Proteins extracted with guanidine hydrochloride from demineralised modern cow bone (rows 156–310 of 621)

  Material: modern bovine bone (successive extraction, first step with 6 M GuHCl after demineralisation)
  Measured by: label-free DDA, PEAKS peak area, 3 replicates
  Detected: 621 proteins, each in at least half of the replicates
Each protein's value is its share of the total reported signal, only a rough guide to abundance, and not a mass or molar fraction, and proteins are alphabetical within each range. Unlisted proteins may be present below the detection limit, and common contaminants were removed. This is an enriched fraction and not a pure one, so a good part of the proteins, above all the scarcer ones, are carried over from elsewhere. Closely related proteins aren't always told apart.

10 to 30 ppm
Symbol	Description	Usual location
A0A3Q1LPG0	Ig-like domain-containing protein	
AHNAK	AHNAK nucleoprotein	
AK1	Adenylate kinase isoenzyme 1	cytoplasm
ALPL	Alkaline phosphatase, tissue-nonspecific isozyme	cell membrane and extracellular vesicle membrane
ANXA6	Annexin A6	cytoplasm and melanosome
APOE	Apolipoprotein E	
APP	Amyloid-beta A4 protein	
APRT	Adenine phosphoribosyltransferase	cytoplasm
ATIC	Bifunctional purine biosynthesis protein ATIC	cytoplasm and cytosol
C1QA	Complement C1q subcomponent subunit A	secreted and cell surface
CKB	Creatine kinase B-type	cytoplasm and cytosol
FSCN1	Fascin	
H2AC17	Histone H2A	
H2AC6	Histone H2A	
HAPLN1	Hyaluronan and proteoglycan link protein 1	secreted and extracellular space
HSP90AA1	Heat shock protein HSP 90-alpha	nucleus and cytoplasm
KCTD12	Potassium channel tetramerization domain containing 12	
LDHB	L-lactate dehydrogenase B chain	cytoplasm and mitochondrion
MEPE	Matrix extracellular phosphoglycoprotein	
MYL12B	Myosin regulatory light chain 12B	
PRDX1	Peroxiredoxin-1	cytoplasm
PRDX2	Peroxiredoxin-2	cytoplasm
Q28194	Thrombospondin-1	
RPL6	Large ribosomal subunit protein eL6	cytoplasm and cytosol
RPS16	Small ribosomal subunit protein uS9	cytoplasm and nucleus
RPS2	Small ribosomal subunit protein uS5	cytoplasm and nucleus
RPS3	Small ribosomal subunit protein uS3	cytoplasm and nucleus
RPS3A	Small ribosomal subunit protein eS1	cytoplasm and nucleus
RPS8	Small ribosomal subunit protein eS8	cytoplasm and membrane
S100A11	Protein S100	
SFRP2	Secreted frizzled-related protein 2	
SOST	Sclerostin	secreted and extracellular space
SPON1	Spondin-1	secreted and extracellular space
SRPX	Sushi repeat containing protein X-linked	
TUBB4B	Tubulin beta-4B chain	cytoplasm and cytoskeleton
TXNDC5	Thioredoxin domain containing 5	
YWHAZ	14-3-3 protein zeta/delta	cytoplasm and melanosome

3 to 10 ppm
Gene	Name	Usual location
A0A3Q1LFQ2	Uncharacterized protein	
A0A3Q1LY19	L-lactate dehydrogenase	
A0A3Q1M4L0	HipN domain-containing protein	
A1BG	Alpha-1B-glycoprotein	secreted
ACO2	Aconitate hydratase, mitochondrial	mitochondrion
AHCY	Adenosylhomocysteinase	
ALDOC	Fructose-bisphosphate aldolase	
APCS	Serum amyloid P-component	secreted
ARHGDIA	Rho GDP-dissociation inhibitor 1	cytoplasm
BMP1	Metalloendopeptidase	
C1QB	Complement C1q subcomponent subunit B	secreted and cell surface
C6	Complement component C6	
C7	Complement component C7	
C8A	Complement C8 alpha chain	
C8B	Complement component C8 beta chain	
CALU	Calumenin	endoplasmic reticulum and Golgi
CFH	Complement factor H	
CFL2	Cofilin-2	nucleus and cytoplasm
CNPY2	Canopy 2 homolog (Zebrafish)	
COPA	Coatomer subunit alpha	
COPB2	Coatomer subunit beta'	
CORO1C	Coronin	
CRYAB	Alpha-crystallin B chain	
CSRP1	Cysteine and glycine-rich protein 1	nucleus
CTSD	Cathepsin D	
DSTN	Destrin	
ECM2	Extracellular matrix protein 2	secreted and extracellular space
F1MH40	Ig-like domain-containing protein	
FABP4	Fatty acid-binding protein adipocyte	
FKBP1A	Peptidyl-prolyl cis-trans isomerase FKBP1A	cytoplasm and cytosol
FKBP9	Peptidyl-prolyl cis-trans isomerase FKBP9	endoplasmic reticulum
GDI2	Rab GDP dissociation inhibitor	
H1-10	H1.10 linker histone	
H1-2	Histone H1.2	nucleus and chromosome
H2AW	Histone H2A	
H2AZ1	Histone H2A.Z	nucleus and chromosome
HABP2	Factor VII-activating protease	secreted
HNRNPA2B1	Heterogeneous nuclear ribonucleoproteins A2/B1	
HNRNPD	HNRNPD protein	
HPX	Hemopexin	secreted
HRG	Histidine-rich glycoprotein	secreted
HSPA1A	Heat shock 70 kDa protein 1A	cytoplasm and nucleus
HSPD1	60 kDa heat shock protein mitochondrial	
IDH2	Isocitrate dehydrogenase [NADP], mitochondrial	mitochondrion
IGK	IGK protein	
KAZALD1	Kazal type serine peptidase inhibitor domain 1	
LASP1	LIM and SH3 domain protein 1	cytoplasm and cell cortex
LDHA	L-lactate dehydrogenase A chain	cytoplasm
LOC786614	Peptidyl-prolyl cis-trans isomerase	
LOC790886	Complement factor H	
MDH1	Malate dehydrogenase	
MIF	Macrophage migration inhibitory factor	secreted and cytoplasm
MTPN	Myotrophin	cytoplasm and nucleus
MYH1	Myosin-1	cytoplasm and myofibril
MYH2	Myosin-2	cytoplasm and myofibril
OLFML1	Olfactomedin like 1	
P4HA1	Prolyl 4-hydroxylase subunit alpha-1	endoplasmic reticulum
P4HA2	Procollagen-proline 4-dioxygenase	
PDGFRL	Platelet-derived growth factor receptor-like protein	secreted
PDIA4	Protein disulfide-isomerase A4	
PDIA6	Protein disulfide-isomerase A6	
PGAM1	Phosphoglycerate mutase 1	
PGM1	Phosphoglucomutase-1	cytoplasm
PHOSPHO1	Phosphoethanolamine/phosphocholine phosphatase 1	
PLEC	Plectin	
PLG	Plasminogen	
PLS1	Plastin-1	
PLS3	Plastin-3	cytoplasm
POSTN	Periostin	
PRDX6	Peroxiredoxin-6	cytoplasm and lysosome
PRELP	Prolargin	secreted and extracellular space
PTN	Pleiotrophin	secreted
PYGL	Alpha-1 4 glucan phosphorylase	
PYGM	Alpha-1 4 glucan phosphorylase	
RAC1	Ras-related C3 botulinum toxin substrate 1	
RACK1	Receptor of-activated protein C kinase 1	
RAN	GTP-binding nuclear protein Ran	nucleus and cytoplasm
RPL10A	Large ribosomal subunit protein uL1	cytoplasm
RPL11	Large ribosomal subunit protein uL5	nucleus and nucleolus
RPL12	Large ribosomal subunit protein uL11	cytoplasm
RPL13	Large ribosomal subunit protein eL13	cytoplasm
RPL13A	Large ribosomal subunit protein uL13	cytoplasm
RPL15	Large ribosomal subunit protein eL15	cytoplasm
RPL18	60S ribosomal protein L18	
RPL18A	Large ribosomal subunit protein eL20	cytoplasm
RPL24	Large ribosomal subunit protein eL24	cytoplasm
RPL27	Large ribosomal subunit protein eL27	cytoplasm and cytosol
RPL27A	60S ribosomal protein L27a	
Rpl3	Ribosomal protein L3	
RPL5	Large ribosomal subunit protein uL18	cytoplasm and nucleus
RPL7	Large ribosomal subunit protein uL30	cytoplasm
RPL7A	Large ribosomal subunit protein eL8	cytoplasm
RPL8	Large ribosomal subunit protein uL2	cytoplasm
RPLP2	Large ribosomal subunit protein P2	
RPS14	Ribosomal protein S14	
RPS15A	Small ribosomal subunit protein uS8	cytoplasm and nucleus
RPS18	Small ribosomal subunit protein uS13	cytoplasm
RPS20	Small ribosomal subunit protein uS10	cytoplasm
RPS25	Small ribosomal subunit protein eS25	cytoplasm
RPS27	Small ribosomal subunit protein eS27	cytoplasm and nucleus
RPS4	Small ribosomal subunit protein eS4	
RPS6	Small ribosomal subunit protein eS6	cytoplasm and nucleus
RPS9	Small ribosomal subunit protein uS4	cytoplasm and nucleus
RPSA	40S ribosomal protein SA	
RRBP1	Ribosome binding protein 1	
SOD1	Superoxide dismutase [Cu-Zn]	cytoplasm and nucleus
TAGLN	Transgelin	cytoplasm
TGFB1	Transforming growth factor beta	
THBS2	Thrombospondin-2	
TIMP2	Metalloproteinase inhibitor 2	secreted
TPM1	Tropomyosin alpha-1 chain	cytoplasm and cytoskeleton
TTR	Transthyretin	secreted
VCL	Vinculin	
VCP	Transitional endoplasmic reticulum ATPase	
VDAC2	Non-selective voltage-gated ion channel VDAC2	mitochondrion and membrane
WDR1	WD repeat-containing protein 1	cytoplasm and cytoskeleton
YWHAB	14-3-3 protein beta/alpha	cytoplasm and melanosome
YWHAG	14-3-3 protein gamma	cytoplasm and cytosol